## UGD1 UDP-glucose 6-dehydrogenase 1, Arabidopsis thaliana [Q9FZE1]

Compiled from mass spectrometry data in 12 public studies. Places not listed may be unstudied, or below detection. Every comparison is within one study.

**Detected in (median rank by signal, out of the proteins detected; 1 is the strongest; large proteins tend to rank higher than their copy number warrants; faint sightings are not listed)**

• root	rank 1900 of 7300 (2 studies, 1700 to 2000)
• shoot	rank 1800 of 6100 (2 studies)
• cell suspension culture	rank 1900 of 4800 (1 study)
• leaf epidermis (Arabidopsis thaliana with Fusarium graminearum)	rank 1700 of 3600 (1 study)
• leaf epidermis	rank 2300 of 3700 (1 study)
• seedling	rank 3000 of 5400 (5 studies, 2300 to 4100)
• leaf	rank 2800 of 4300 (1 study)

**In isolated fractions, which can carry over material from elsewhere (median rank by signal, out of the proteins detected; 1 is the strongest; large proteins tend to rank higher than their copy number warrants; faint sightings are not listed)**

• leaf, soluble fraction	rank 130 of 790 (1 study)
• cell suspension culture, soluble fraction	rank 1300 of 6000 (1 study)

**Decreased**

• 72 h white light vs 0 h (etiolated) — whole seedlings of Arabidopsis thaliana Col-0 grown 3 days in the dark — 1.9× (n=3)
• 96 h white light vs 0 h (etiolated) — whole seedlings of Arabidopsis thaliana Col-0 grown 3 days in the dark — 2.3× (n=3)
• carbon starvation vs control with carbon — Arabidopsis thaliana Col-0 plants — 4.7× (n=4)
• carbon starvation vs control with carbon, in atg5 knockout — Arabidopsis thaliana plants — 3.5× (n=4)
• nitrogen starvation vs control with nitrogen, in atg5 knockout — Arabidopsis thaliana plants — 59× (n=4)
• carbon starvation vs control with carbon, in atg7 knockout — Arabidopsis thaliana plants — 4.7× (n=4)
• carbon starvation vs control with carbon, in atg8 nine-gene mutant — Arabidopsis thaliana plants — 5× (n=4)